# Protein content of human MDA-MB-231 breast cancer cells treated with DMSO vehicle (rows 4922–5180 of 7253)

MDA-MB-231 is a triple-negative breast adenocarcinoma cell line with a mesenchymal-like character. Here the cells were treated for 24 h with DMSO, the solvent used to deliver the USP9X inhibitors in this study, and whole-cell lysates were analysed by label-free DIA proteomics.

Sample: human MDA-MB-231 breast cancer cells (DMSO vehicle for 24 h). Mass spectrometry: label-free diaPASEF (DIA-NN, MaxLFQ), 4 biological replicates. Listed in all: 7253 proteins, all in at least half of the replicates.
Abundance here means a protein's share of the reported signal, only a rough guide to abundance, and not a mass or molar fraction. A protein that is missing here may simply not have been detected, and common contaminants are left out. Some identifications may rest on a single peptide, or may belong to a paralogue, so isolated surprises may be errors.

- BPHL  20 ppm
- ARAF  20 ppm
- MOV10  20 ppm
- ING2  20 ppm
- MIS18BP1  20 ppm
- DPYD  20 ppm
- ASPM  20 ppm
- YIPF6  20 ppm
- PTPN9  20 ppm
- FYCO1  20 ppm
- PMF1  20 ppm
- ABRACL  20 ppm
- C17orf75  20 ppm
- MITD1  20 ppm
- SERF2  20 ppm
- STRIP1  20 ppm
- GINS1  20 ppm
- ERF  20 ppm
- COG7  20 ppm
- MTG2  20 ppm
- PLEKHF2  20 ppm
- PRKACG  20 ppm
- ACAD11  20 ppm
- FEZ2  20 ppm
- SPIN4/SPIN1  20 ppm
- ITM2C  20 ppm
- PLIN2  20 ppm
- ASDURF  20 ppm
- TMEM237  20 ppm
- GIT1  20 ppm
- TAF7  20 ppm
- TENM3  20 ppm
- TEX30  20 ppm
- APOE  20 ppm
- LPIN2  20 ppm
- KAT6A  20 ppm
- AFF4  20 ppm
- SIRT5  20 ppm
- SPG7  20 ppm
- POLR2K  20 ppm
- RREB1  20 ppm
- DNAJC16  20 ppm
- IAH1  20 ppm
- HLA-DRA  20 ppm
- ETFDH  20 ppm
- KIN  20 ppm
- COQ8A  20 ppm
- FHIT  20 ppm
- RSBN1  20 ppm
- GOLGA1  20 ppm
- DSN1  20 ppm
- ERI1  20 ppm
- CNTNAP1  20 ppm
- ABCC4  20 ppm
- FARS2  20 ppm
- CTIF  20 ppm
- DNAH5/HELLS  19 ppm
- ULBP2  19 ppm
- PRPF39  19 ppm
- OTUD7B  19 ppm
- IRS2  19 ppm
- ALDH3B1/ALDH3B2/ALDH3A2  19 ppm
- PRPF18  19 ppm
- SLC25A15  19 ppm
- LRP1  19 ppm
- CTU2  19 ppm
- C1GALT1C1  19 ppm
- SRGAP1  19 ppm
- DEF6  19 ppm
- MPP1  19 ppm
- BSCL2  19 ppm
- SIN3B  19 ppm
- ZDHHC20  19 ppm
- ATM  19 ppm
- SDC2  19 ppm
- ARID1A/ARID1B  19 ppm
- IP6K1  19 ppm
- APOL2  19 ppm
- ALG10/ALG10B  19 ppm
- SLC39A6  19 ppm
- RPUSD4  19 ppm
- PSME3IP1  19 ppm
- GPAT4  19 ppm
- UXS1  19 ppm
- PRCP  19 ppm
- LIG4  19 ppm
- FKBP15  19 ppm
- CCDC97  19 ppm
- GDAP2  19 ppm
- ZCCHC4  19 ppm
- AHR  19 ppm
- GRPEL2  19 ppm
- C1orf52  19 ppm
- SLMAP  19 ppm
- SLC35C1  19 ppm
- COL4A2  19 ppm
- ARIH2  19 ppm
- LSM5  19 ppm
- PRAG1  19 ppm
- P3H2  19 ppm
- SNX18  19 ppm
- GCC1  19 ppm
- TBC1D22A  19 ppm
- CKAP2L  19 ppm
- ADAM15  19 ppm
- ARAP3  19 ppm
- ATP2C1  19 ppm
- MICALL1  19 ppm
- BAG1  19 ppm
- ANKMY2  19 ppm
- TERF2  19 ppm
- NCOA4  19 ppm
- RILPL1  19 ppm
- SETDB1  19 ppm
- CRAT  19 ppm
- ELF1  19 ppm
- LENG8  19 ppm
- APOBEC3C  19 ppm
- FAIM  19 ppm
- ECSIT  19 ppm
- KIDINS220  19 ppm
- ATG13  19 ppm
- TBC1D5  19 ppm
- BLM  19 ppm
- MYO5A  19 ppm
- SLC16A7  19 ppm
- INO80  19 ppm
- PPIL3  19 ppm
- ERMP1  19 ppm
- DCAF16  19 ppm
- BRD9  19 ppm
- PIP4P1  19 ppm
- PLXNA2/PLXNA1  19 ppm
- SACS  19 ppm
- ZFC3H1  19 ppm
- XPO4  19 ppm
- BAP1  19 ppm
- SH3BGRL2  19 ppm
- OTUB2  19 ppm
- FEM1B  19 ppm
- LIMD1  19 ppm
- JAG1  19 ppm
- MTPN  19 ppm
- PLEKHF1  19 ppm
- NAT1  19 ppm
- NUDT1  19 ppm
- NKTR  19 ppm
- TBP  19 ppm
- DMAC2L  19 ppm
- EML1/EML2  19 ppm
- SLC35A2  19 ppm
- TIMM17B  19 ppm
- ATP11B  19 ppm
- NR2C2  19 ppm
- MED26  19 ppm
- CBLL1  19 ppm
- STAT2  19 ppm
- IRF2BP2  19 ppm
- POLR2I  18 ppm
- HEATR5B  18 ppm
- NDUFA3  18 ppm
- SFXN2  18 ppm
- TAF9B  18 ppm
- MBD1  18 ppm
- UHRF2  18 ppm
- TANGO6  18 ppm
- MIEF1  18 ppm
- BNIP3  18 ppm
- MICU1  18 ppm
- MTARC2  18 ppm
- FAM133B/FAM133A  18 ppm
- HPSE  18 ppm
- POT1  18 ppm
- BAZ2A  18 ppm
- EPHX4  18 ppm
- GAK  18 ppm
- DHTKD1  18 ppm
- UTP23  18 ppm
- PPP1R11  18 ppm
- PPP1R12C  18 ppm
- NBR1  18 ppm
- THAP12  18 ppm
- SRF  18 ppm
- EAPP  18 ppm
- ISG20L2  18 ppm
- KNL1  18 ppm
- DTNA  18 ppm
- MAPKAP1  18 ppm
- CCDC51  18 ppm
- RIC8B  18 ppm
- DCAF6  18 ppm
- MLST8  18 ppm
- CEP41  18 ppm
- HOMER1  18 ppm
- BCKDHA  18 ppm
- IFT74  18 ppm
- SPIRE1  18 ppm
- ZMYM1  18 ppm
- AUH  18 ppm
- KCMF1  18 ppm
- ALG11  18 ppm
- CNOT6L/CNOT6  18 ppm
- BCR/ABR  18 ppm
- ZNF318  18 ppm
- MOB2  18 ppm
- MIOS  18 ppm
- TMEM87A  18 ppm
- PAXBP1  18 ppm
- TAF8  18 ppm
- RHOT1  18 ppm
- YEATS2  18 ppm
- BAZ2B  18 ppm
- TSC22D1  18 ppm
- TDRKH  18 ppm
- TRIM24  18 ppm
- RECQL5  18 ppm
- TRIM16  18 ppm
- NSMCE2  18 ppm
- ZFYVE1  18 ppm
- TOP1MT  18 ppm
- PMS2  18 ppm
- DESI1  18 ppm
- MYO10  18 ppm
- CDK17  18 ppm
- VPS39  18 ppm
- NFKBIB  18 ppm
- TENT2  18 ppm
- HIKESHI  18 ppm
- DPY19L1  18 ppm
- KCTD21/KCTD1  18 ppm
- TMEM131  18 ppm
- SFXN4  18 ppm
- TOP3B/TOP3A  18 ppm
- ZNF280C  18 ppm
- TANC1  18 ppm
- DCP2  18 ppm
- USP12/USP46  18 ppm
- IMPACT  18 ppm
- GRB10  18 ppm
- ANKRD52  18 ppm
- BID  18 ppm
- ATRAID  18 ppm
- NFATC2  18 ppm
- SIRT3  18 ppm
- SMPD1  18 ppm
- PIK3R2  18 ppm
- METTL2B  18 ppm
- SIK2  18 ppm
- NEMP1  18 ppm
- STAT6  18 ppm
- MTMR12  18 ppm
- KATNB1  18 ppm
- TMEM38A  18 ppm
- AHCYL2  18 ppm
- ARMCX2  18 ppm
- PXDN  18 ppm
- LPCAT2  18 ppm
- C1orf198  18 ppm
- NCAPD3  18 ppm